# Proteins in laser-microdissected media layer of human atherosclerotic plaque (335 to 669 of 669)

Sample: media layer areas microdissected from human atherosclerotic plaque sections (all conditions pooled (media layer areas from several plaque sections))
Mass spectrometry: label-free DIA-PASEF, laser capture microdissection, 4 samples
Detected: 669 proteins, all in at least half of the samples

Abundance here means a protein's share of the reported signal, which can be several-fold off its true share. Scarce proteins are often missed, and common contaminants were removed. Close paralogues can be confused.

| rank | symbol | protein name | abundance (ppm) |
| --- | --- | --- | --- |
| 335 | HSD17B12 | Very-long-chain 3-oxoacyl-CoA reductase | 430 |
| 336 | CLEC3B | Tetranectin | 430 |
| 337 | KRT8 | Keratin, type II cytoskeletal 8 | 430 |
| 338 | GGH | Gamma-glutamyl hydrolase | 430 |
| 339 | MYO1D | Unconventional myosin-Id | 430 |
| 340 | GLUD1 | Glutamate dehydrogenase 1, mitochondrial | 430 |
| 341 | FSCN1 | Fascin | 430 |
| 342 | UGP2 | UTP--glucose-1-phosphate uridylyltransferase | 430 |
| 343 | ACAN | Aggrecan core protein | 430 |
| 344 | TPM3 | Tropomyosin alpha-3 chain | 430 |
| 345 | RACK1 | Small ribosomal subunit protein RACK1 | 430 |
| 346 | CAPZA2 | F-actin-capping protein subunit alpha-2 | 430 |
| 347 | LAMB1 | Laminin subunit beta-1 | 420 |
| 348 | SERPINB1 | Leukocyte elastase inhibitor | 420 |
| 349 | JCHAIN | Immunoglobulin J chain | 420 |
| 350 | VDAC2 | Non-selective voltage-gated ion channel VDAC2 | 420 |
| 351 | PSMB2 | Proteasome subunit beta type-2 | 420 |
| 352 | HNRNPA2B1 | Heterogeneous nuclear ribonucleoproteins A2/B1 | 420 |
| 353 | FBLN2 | Fibulin-2 | 420 |
| 354 | RPN1 | Dolichyl-diphosphooligosaccharide--protein glycosyltransferase subunit 1 | 420 |
| 355 | SYNCRIP | Heterogeneous nuclear ribonucleoprotein Q | 420 |
| 356 | ITGA1 | Integrin alpha-1 | 410 |
| 357 | SSR4 | Translocon-associated protein subunit delta | 410 |
| 358 | ECM1 | Extracellular matrix protein 1 | 410 |
| 359 | SPTBN1 | Spectrin beta chain, non-erythrocytic 1 | 410 |
| 360 | HADHA | Trifunctional enzyme subunit alpha, mitochondrial | 410 |
| 361 | RPS7 | Small ribosomal subunit protein eS7 | 400 |
| 362 | LMOD1 | Leiomodin-1 | 400 |
| 363 | LTBP2 | Latent-transforming growth factor beta-binding protein 2 | 400 |
| 364 | CNN3 | Calponin-3 | 400 |
| 365 | PDCD6IP | Programmed cell death 6-interacting protein | 400 |
| 366 | STOM | Stomatin | 400 |
| 367 | AGT | Angiotensinogen | 400 |
| 368 | GGT5 | Glutathione hydrolase 5 proenzyme | 400 |
| 369 | PKP1 | Plakophilin-1 | 390 |
| 370 | SOD3 | Extracellular superoxide dismutase [Cu-Zn] | 390 |
| 371 | HSD17B4 | Peroxisomal multifunctional enzyme type 2 | 390 |
| 372 | ARHGAP1 | Rho GTPase-activating protein 1 | 390 |
| 373 | A2ML1 | Alpha-2-macroglobulin-like protein 1 | 390 |
| 374 | HP1BP3 | Heterochromatin protein 1-binding protein 3 | 390 |
| 375 | C2 | Complement C2 | 390 |
| 376 | PGAM1/PGAM2 | Phosphoglycerate mutase 1 | 380 |
| 377 | IGHV3-9/IGHV3-43D | Immunoglobulin heavy variable 3-9 | 380 |
| 378 | LRP1 | Prolow-density lipoprotein receptor-related protein 1 | 380 |
| 379 | SERPINA4 | Kallistatin | 380 |
| 380 | FBLN1 | Fibulin-1 | 380 |
| 381 | IL36G | Interleukin-36 gamma | 380 |
| 382 | TNXB | Tenascin-X | 380 |
| 383 | PTBP1 | Polypyrimidine tract-binding protein 1 | 380 |
| 384 | PRDX2 | Peroxiredoxin-2 | 380 |
| 385 | DPYSL3 | Dihydropyrimidinase-related protein 3 | 380 |
| 386 | FCGBP | IgGFc-binding protein | 380 |
| 387 | SERPINB2 | Plasminogen activator inhibitor 2 | 380 |
| 388 | SFXN3 | Sideroflexin-3 | 370 |
| 389 | PLG | Plasminogen | 370 |
| 390 | PCYOX1 | Prenylcysteine oxidase 1 | 370 |
| 391 | CDC42 | Cell division control protein 42 homolog | 370 |
| 392 | HNRNPR | Heterogeneous nuclear ribonucleoprotein R | 370 |
| 393 | HSPA2 | Heat shock-related 70 kDa protein 2 | 370 |
| 394 | TMED9 | Transmembrane emp24 domain-containing protein 9 | 370 |
| 395 | KPNB1 | Importin subunit beta-1 | 370 |
| 396 | SSR1 | Translocon-associated protein subunit alpha | 370 |
| 397 | CCT8 | T-complex protein 1 subunit theta | 360 |
| 398 | APRT | Adenine phosphoribosyltransferase | 360 |
| 399 | RPS18 | Small ribosomal subunit protein uS13 | 360 |
| 400 | RPL12 | Large ribosomal subunit protein uL11 | 360 |
| 401 | LRRC59 | Leucine-rich repeat-containing protein 59 | 360 |
| 402 | CEMIP | Cell migration-inducing and hyaluronan-binding protein | 360 |
| 403 | KRT18 | Keratin, type I cytoskeletal 18 | 360 |
| 404 | DYNC1H1 | Cytoplasmic dynein 1 heavy chain 1 | 360 |
| 405 | MMP9 | Matrix metalloproteinase-9 | 350 |
| 406 | TGFB1I1 | Transforming growth factor beta-1-induced transcript 1 protein | 350 |
| 407 | SNX18 | Sorting nexin-18 | 350 |
| 408 | PLIN2 | Perilipin-2 | 350 |
| 409 | HSPA9 | Stress-70 protein, mitochondrial | 350 |
| 410 | LCN2 | Neutrophil gelatinase-associated lipocalin | 350 |
| 411 | CCT2 | T-complex protein 1 subunit beta | 340 |
| 412 | MVP | Major vault protein | 340 |
| 413 | ANXA8/ANXA8L1 | Annexin A8 | 340 |
| 414 | MAP1B | Microtubule-associated protein 1B | 340 |
| 415 | ARPC3 | Actin-related protein 2/3 complex subunit 3 | 340 |
| 416 | MIF | Macrophage migration inhibitory factor | 340 |
| 417 | ITGB2 | Integrin beta-2 | 340 |
| 418 | PABPC1 | Polyadenylate-binding protein 1 | 340 |
| 419 | CCDC80 | Coiled-coil domain-containing protein 80 | 340 |
| 420 | PFKL | ATP-dependent 6-phosphofructokinase, liver type | 340 |
| 421 | SORBS2 | Sorbin and SH3 domain-containing protein 2 | 330 |
| 422 | EFEMP2 | EGF-containing fibulin-like extracellular matrix protein 2 | 330 |
| 423 | CYB5R3 | NADH-cytochrome b5 reductase 3 | 330 |
| 424 | NAGK | N-acetyl-D-glucosamine kinase | 330 |
| 425 | ALDH9A1 | 4-trimethylaminobutyraldehyde dehydrogenase | 330 |
| 426 | GLRX | Glutaredoxin-1 | 330 |
| 427 | PRDX4 | Peroxiredoxin-4 | 330 |
| 428 | ANXA7 | Annexin A7 | 330 |
| 429 | OMD | Osteomodulin | 330 |
| 430 | S100A14 | Protein S100-A14 | 330 |
| 431 | HNRNPM | Heterogeneous nuclear ribonucleoprotein M | 330 |
| 432 | NPEPPS | Puromycin-sensitive aminopeptidase | 330 |
| 433 | PPP1CB | Serine/threonine-protein phosphatase PP1-beta catalytic subunit | 320 |
| 434 | PDIA4 | Protein disulfide-isomerase A4 | 320 |
| 435 | MAN2B1 | Lysosomal alpha-mannosidase | 320 |
| 436 | COL3A1 | Collagen alpha-1(III) chain | 320 |
| 437 | ATP1A1 | Sodium/potassium-transporting ATPase subunit alpha-1 | 320 |
| 438 | PON1 | Serum paraoxonase/arylesterase 1 | 320 |
| 439 | ALDH1B1 | Aldehyde dehydrogenase X, mitochondrial | 320 |
| 440 | KRT7 | Keratin, type II cytoskeletal 7 | 310 |
| 441 | FBLIM1 | Filamin-binding LIM protein 1 | 310 |
| 442 | APEH | Acylamino-acid-releasing enzyme | 310 |
| 443 | EPRS1 | Bifunctional glutamate/proline--tRNA ligase | 310 |
| 444 | PSMD11 | 26S proteasome non-ATPase regulatory subunit 11 | 310 |
| 445 | KANK2 | KN motif and ankyrin repeat domain-containing protein 2 | 310 |
| 446 | RPS9 | Small ribosomal subunit protein uS4 | 310 |
| 447 | PXDN | Peroxidasin homolog | 300 |
| 448 | PRDX5 | Peroxiredoxin-5, mitochondrial | 300 |
| 449 | LBP | Lipopolysaccharide-binding protein | 300 |
| 450 | RPL30 | Large ribosomal subunit protein eL30 | 300 |
| 451 | VWF | von Willebrand factor | 300 |
| 452 | RBMX/RBMXL1 | RNA-binding motif protein, X chromosome | 300 |
| 453 | MUC5B | Mucin-5B | 300 |
| 454 | ZYX | Zyxin | 300 |
| 455 | TUFM | Elongation factor Tu, mitochondrial | 300 |
| 456 | HSPD1 | 60 kDa heat shock protein, mitochondrial | 300 |
| 457 | LAP3 | Cytosol aminopeptidase | 300 |
| 458 | NEU2 | Sialidase-2 | 300 |
| 459 | MACROH2A1 | Core histone macro-H2A.1 | 300 |
| 460 | RPSA/RPSA2 | Small ribosomal subunit protein uS2 | 300 |
| 461 | EDIL3 | EGF-like repeat and discoidin I-like domain-containing protein 3 | 300 |
| 462 | ITGAM | Integrin alpha-M | 300 |
| 463 | PSAPL1 | Proactivator polypeptide-like 1 | 300 |
| 464 | HK1 | Hexokinase-1 | 290 |
| 465 | ALDH7A1 | Alpha-aminoadipic semialdehyde dehydrogenase | 290 |
| 466 | ACADVL | Very long-chain specific acyl-CoA dehydrogenase, mitochondrial | 290 |
| 467 | NIBAN2 | Protein Niban 2 | 290 |
| 468 | MNDA | Myeloid cell nuclear differentiation antigen | 290 |
| 469 | AP2A1/AP2A2 | AP-2 complex subunit alpha-1 | 280 |
| 470 | PGD | 6-phosphogluconate dehydrogenase, decarboxylating | 280 |
| 471 | EHD4 | EH domain-containing protein 4 | 280 |
| 472 | DPYSL2 | Dihydropyrimidinase-related protein 2 | 280 |
| 473 | SQOR | Sulfide:quinone oxidoreductase, mitochondrial | 280 |
| 474 | ITGAV | Integrin alpha-V | 280 |
| 475 | NCL | Nucleolin | 280 |
| 476 | GBA1 | Lysosomal acid glucosylceramidase | 280 |
| 477 | COPA | Coatomer subunit alpha | 280 |
| 478 | RPS3A | Small ribosomal subunit protein eS1 | 280 |
| 479 | GSTO1 | Glutathione S-transferase omega-1 | 280 |
| 480 | GSS | Glutathione synthetase | 280 |
| 481 | CKAP4 | Cytoskeleton-associated protein 4 | 280 |
| 482 | TNFRSF11B | Tumor necrosis factor receptor superfamily member 11B | 280 |
| 483 | SF3B3 | Splicing factor 3B subunit 3 | 280 |
| 484 | CPNE3 | Copine-3 | 270 |
| 485 | PDLIM5 | PDZ and LIM domain protein 5 | 270 |
| 486 | DDX3X/DDX3Y | ATP-dependent RNA helicase DDX3X | 270 |
| 487 | ADAMDEC1 | ADAM DEC1 | 270 |
| 488 | RAB5C | Ras-related protein Rab-5C | 270 |
| 489 | CSK | Tyrosine-protein kinase CSK | 270 |
| 490 | CCT3 | T-complex protein 1 subunit gamma | 270 |
| 491 | VPS26A | Vacuolar protein sorting-associated protein 26A | 270 |
| 492 | ARPC2 | Actin-related protein 2/3 complex subunit 2 | 270 |
| 493 | PSMA7 | Proteasome subunit alpha type-7 | 270 |
| 494 | PSMB1 | Proteasome subunit beta type-1 | 270 |
| 495 | PPL | Periplakin | 270 |
| 496 | RAB2A/RAB2B | Ras-related protein Rab-2A | 270 |
| 497 | CA2 | Carbonic anhydrase 2 | 270 |
| 498 | FASN | Fatty acid synthase | 270 |
| 499 | SND1 | Staphylococcal nuclease domain-containing protein 1 | 260 |
| 500 | NUDT5 | ADP-sugar pyrophosphatase | 260 |
| 501 | CTNNB1 | Catenin beta-1 | 260 |
| 502 | C6 | Complement component C6 | 260 |
| 503 | SNRPD3 | Small nuclear ribonucleoprotein Sm D3 | 260 |
| 504 | PSMA3 | Proteasome subunit alpha type-3 | 260 |
| 505 | TUBB6 | Tubulin beta-6 chain | 260 |
| 506 | LAMP1 | Lysosome-associated membrane glycoprotein 1 | 260 |
| 507 | GSDMA | Gasdermin-A | 260 |
| 508 | PSMB3 | Proteasome subunit beta type-3 | 260 |
| 509 | ANXA11 | Annexin A11 | 260 |
| 510 | RPS11 | Small ribosomal subunit protein uS17 | 260 |
| 511 | RARS1 | Arginine--tRNA ligase, cytoplasmic | 260 |
| 512 | NID1 | Nidogen-1 | 260 |
| 513 | EPPK1 | Epiplakin | 260 |
| 514 | ITIH5 | Inter-alpha-trypsin inhibitor heavy chain H5 | 260 |
| 515 | PHB2 | Prohibitin-2 | 250 |
| 516 | MCAM | Cell surface glycoprotein MUC18 | 250 |
| 517 | COPB2 | Coatomer subunit beta' | 250 |
| 518 | LGALS3 | Galectin-3 | 250 |
| 519 | TKT | Transketolase | 250 |
| 520 | NAMPT | Nicotinamide phosphoribosyltransferase | 250 |
| 521 | CCT7 | T-complex protein 1 subunit eta | 240 |
| 522 | RPL18A | Large ribosomal subunit protein eL20 | 240 |
| 523 | UGGT1 | UDP-glucose:glycoprotein glucosyltransferase 1 | 240 |
| 524 | EEA1 | Early endosome antigen 1 | 240 |
| 525 | ARF4/ARF3/ARF1 | ADP-ribosylation factor 4 | 240 |
| 526 | ARF6 | ADP-ribosylation factor 6 | 240 |
| 527 | TNS1 | Tensin-1 | 240 |
| 528 | AK1 | Adenylate kinase isoenzyme 1 | 240 |
| 529 | APMAP | Adipocyte plasma membrane-associated protein | 240 |
| 530 | GLB1 | Beta-galactosidase | 230 |
| 531 | USO1 | General vesicular transport factor p115 | 230 |
| 532 | RPL5 | Large ribosomal subunit protein uL18 | 230 |
| 533 | PLOD1 | Procollagen-lysine,2-oxoglutarate 5-dioxygenase 1 | 230 |
| 534 | PSMB4 | Proteasome subunit beta type-4 | 230 |
| 535 | SCARB2 | Lysosome membrane protein 2 | 230 |
| 536 | ASPM | Abnormal spindle-like microcephaly-associated protein | 230 |
| 537 | HPRT1 | Hypoxanthine-guanine phosphoribosyltransferase | 230 |
| 538 | PDLIM1 | PDZ and LIM domain protein 1 | 230 |
| 539 | CCT6A | T-complex protein 1 subunit zeta | 230 |
| 540 | KIF5B/KIF5C/KIF5A | Kinesin-1 heavy chain | 230 |
| 541 | PGLS | 6-phosphogluconolactonase | 230 |
| 542 | SLMAP | Sarcolemmal membrane-associated protein | 220 |
| 543 | RPL13 | Large ribosomal subunit protein eL13 | 220 |
| 544 | MYO1B | Unconventional myosin-Ib | 220 |
| 545 | SSB | Lupus La protein | 220 |
| 546 | ALDH3A2 | Aldehyde dehydrogenase family 3 member A2 | 220 |
| 547 | IGHG3 | Immunoglobulin heavy constant gamma 3 | 220 |
| 548 | RAN | GTP-binding nuclear protein Ran | 220 |
| 549 | PSMD1 | 26S proteasome non-ATPase regulatory subunit 1 | 220 |
| 550 | EIF4A1 | Eukaryotic initiation factor 4A-I | 220 |
| 551 | SELENBP1 | Methanethiol oxidase | 220 |
| 552 | HNRNPA3 | Heterogeneous nuclear ribonucleoprotein A3 | 220 |
| 553 | CDH1 | Cadherin-1 | 210 |
| 554 | YOD1 | Ubiquitin thioesterase OTU1 | 210 |
| 555 | BLVRA | Biliverdin reductase A | 210 |
| 556 | GLG1 | Golgi apparatus protein 1 | 210 |
| 557 | NAPA | Alpha-soluble NSF attachment protein | 210 |
| 558 | EZR | Ezrin | 210 |
| 559 | ENDOD1 | Endonuclease domain-containing 1 protein | 210 |
| 560 | PODN | Podocan | 210 |
| 561 | CYFIP1 | Cytoplasmic FMR1-interacting protein 1 | 210 |
| 562 | HADHB | Trifunctional enzyme subunit beta, mitochondrial | 210 |
| 563 | TNKS1BP1 | 182 kDa tankyrase-1-binding protein | 210 |
| 564 | DDX17/DDX5 | Probable ATP-dependent RNA helicase DDX17 | 210 |
| 565 | ARF3/ARF1 | ADP-ribosylation factor 3 | 200 |
| 566 | SDCBP2 | Syntenin-2 | 200 |
| 567 | CD109 | CD109 antigen | 200 |
| 568 | C7 | Complement component C7 | 200 |
| 569 | HNRNPL | Heterogeneous nuclear ribonucleoprotein L | 200 |
| 570 | CTTN | Src substrate cortactin | 200 |
| 571 | ARHGDIA | Rho GDP-dissociation inhibitor 1 | 200 |
| 572 | VCAM1 | Vascular cell adhesion protein 1 | 200 |
| 573 | RUVBL1 | RuvB-like 1 | 200 |
| 574 | GOT2 | Aspartate aminotransferase, mitochondrial | 200 |
| 575 | PTGR1 | Prostaglandin reductase 1 | 200 |
| 576 | PRKG1 | cGMP-dependent protein kinase 1 | 200 |
| 577 | ITM2B | Integral membrane protein 2B | 200 |
| 578 | GANAB | Neutral alpha-glucosidase AB | 200 |
| 579 | ITGA5 | Integrin alpha-5 | 190 |
| 580 | PTGIS | Prostacyclin synthase | 190 |
| 581 | GAA | Lysosomal alpha-glucosidase | 190 |
| 582 | IL1RN | Interleukin-1 receptor antagonist protein | 190 |
| 583 | VPS35 | Vacuolar protein sorting-associated protein 35 | 190 |
| 584 | PCOLCE | Procollagen C-endopeptidase enhancer 1 | 190 |
| 585 | ATP5PB | ATP synthase peripheral stalk subunit b, mitochondrial | 190 |
| 586 | PYGB/PYGL/PYGM | Glycogen phosphorylase, brain form | 190 |
| 587 | IDH1 | Isocitrate dehydrogenase [NADP] cytoplasmic | 190 |
| 588 | ARHGDIB | Rho GDP-dissociation inhibitor 2 | 190 |
| 589 | CPXM2 | Inactive carboxypeptidase-like protein X2 | 190 |
| 590 | ERO1A | ERO1-like protein alpha | 190 |
| 591 | LMNB2 | Lamin-B2 | 190 |
| 592 | SERPINB7 | Serpin B7 | 190 |
| 593 | ATP1B1 | Sodium/potassium-transporting ATPase subunit beta-1 | 180 |
| 594 | PGM2 | Phosphopentomutase | 180 |
| 595 | IGLL5/IGLC1/IGLC2/… | Immunoglobulin lambda-like polypeptide 5 | 180 |
| 596 | EFHD1/EFHD2 | EF-hand domain-containing protein D1 | 180 |
| 597 | DARS1 | Aspartate--tRNA ligase, cytoplasmic | 180 |
| 598 | CAND1 | Cullin-associated NEDD8-dissociated protein 1 | 180 |
| 599 | BCAM | Basal cell adhesion molecule | 180 |
| 600 | NIT2 | Omega-amidase NIT2 | 180 |
| 601 | DDB1 | DNA damage-binding protein 1 | 180 |
| 602 | KTN1 | Kinectin | 180 |
| 603 | CNDP2 | Cytosolic non-specific dipeptidase | 180 |
| 604 | GLUL | Glutamine synthetase | 170 |
| 605 | EVPL | Envoplakin | 170 |
| 606 | ESYT1 | Extended synaptotagmin-1 | 170 |
| 607 | VARS1 | Valine--tRNA ligase | 170 |
| 608 | ATP6V1B2 | V-type proton ATPase subunit B, brain isoform | 170 |
| 609 | SYNPO2 | Synaptopodin-2 | 170 |
| 610 | SYNM | Synemin | 170 |
| 611 | SUN2 | SUN domain-containing protein 2 | 160 |
| 612 | AP2B1/AP1B1 | AP-2 complex subunit beta | 160 |
| 613 | EMILIN2 | EMILIN-2 | 160 |
| 614 | LAMB2 | Laminin subunit beta-2 | 160 |
| 615 | LANCL1 | Glutathione S-transferase LANCL1 | 160 |
| 616 | DHRS1 | Dehydrogenase/reductase SDR family member 1 | 160 |
| 617 | FAP | Prolyl endopeptidase FAP | 160 |
| 618 | NIBAN1 | Protein Niban 1 | 150 |
| 619 | ST13/ST13P4/ST13P5 | Hsc70-interacting protein | 150 |
| 620 | RNPEP | Aminopeptidase B | 150 |
| 621 | ALCAM | CD166 antigen | 150 |
| 622 | SEC24C | Protein transport protein Sec24C | 150 |
| 623 | DLD | Dihydrolipoyl dehydrogenase, mitochondrial | 150 |
| 624 | SAMHD1 | Deoxynucleoside triphosphate triphosphohydrolase SAMHD1 | 140 |
| 625 | SMTN | Smoothelin | 140 |
| 626 | RUVBL2 | RuvB-like 2 | 140 |
| 627 | LAMTOR1 | Ragulator complex protein LAMTOR1 | 140 |
| 628 | ATIC | Bifunctional purine biosynthesis protein ATIC | 140 |
| 629 | PYGL | Glycogen phosphorylase, liver form | 140 |
| 630 | FERMT3 | Fermitin family homolog 3 | 140 |
| 631 | ACAA2 | 3-ketoacyl-CoA thiolase, mitochondrial | 140 |
| 632 | PLA2G4D | Cytosolic phospholipase A2 delta | 140 |
| 633 | TARS1 | Threonine--tRNA ligase 1, cytoplasmic | 140 |
| 634 | DECR1 | 2,4-dienoyl-CoA reductase [(3E)-enoyl-CoA-producing], mitochondrial | 130 |
| 635 | CNN2 | Calponin-2 | 130 |
| 636 | COMT | Catechol O-methyltransferase | 130 |
| 637 | CD59 | CD59 glycoprotein | 130 |
| 638 | MTHFD1 | C-1-tetrahydrofolate synthase, cytoplasmic | 130 |
| 639 | CHI3L2 | Chitinase-3-like protein 2 | 120 |
| 640 | PSMC3 | 26S proteasome regulatory subunit 6A | 120 |
| 641 | SNX1 | Sorting nexin-1 | 120 |
| 642 | ITIH3 | Inter-alpha-trypsin inhibitor heavy chain H3 | 120 |
| 643 | RPL10A | Large ribosomal subunit protein uL1 | 120 |
| 644 | DDX6 | Probable ATP-dependent RNA helicase DDX6 | 120 |
| 645 | CTSV | Cathepsin L2 | 120 |
| 646 | GNAI3 | Guanine nucleotide-binding protein G(i) subunit alpha-3 | 120 |
| 647 | PPP2CB/PPP2CA | Serine/threonine-protein phosphatase 2A catalytic subunit beta isoform | 110 |
| 648 | ERLIN2 | Erlin-2 | 110 |
| 649 | PRKDC | DNA-dependent protein kinase catalytic subunit | 110 |
| 650 | PHGDH | D-3-phosphoglycerate dehydrogenase | 110 |
| 651 | GDI1 | Rab GDP dissociation inhibitor alpha | 110 |
| 652 | DPP7 | Dipeptidyl peptidase 2 | 100 |
| 653 | NEXN | Nexilin | 100 |
| 654 | GDPD3 | Lysophospholipase D GDPD3 | 99 |
| 655 | VDAC3 | Non-selective voltage-gated ion channel VDAC3 | 95 |
| 656 | C1S | Complement C1s subcomponent | 92 |
| 657 | DES | Desmin | 90 |
| 658 | GOT1 | Aspartate aminotransferase, cytoplasmic | 89 |
| 659 | EIF4A3 | Eukaryotic initiation factor 4A-III | 84 |
| 660 | MTCH2 | Mitochondrial carrier homolog 2 | 68 |
| 661 | ACLY | ATP-citrate synthase | 67 |
| 662 | CAPNS2 | Calpain small subunit 2 | 65 |
| 663 | HMOX1 | Heme oxygenase 1 | 63 |
| 664 | CTSH | Pro-cathepsin H | 52 |
| 665 | SURF4 | Surfeit locus protein 4 | 51 |
| 666 | SFN | 14-3-3 protein sigma | 48 |
| 667 | MAB21L4 | Protein mab-21-like 4 | 46 |
| 668 | EMC1 | ER membrane protein complex subunit 1 | 45 |
| 669 | YWHAQ | 14-3-3 protein theta | 37 |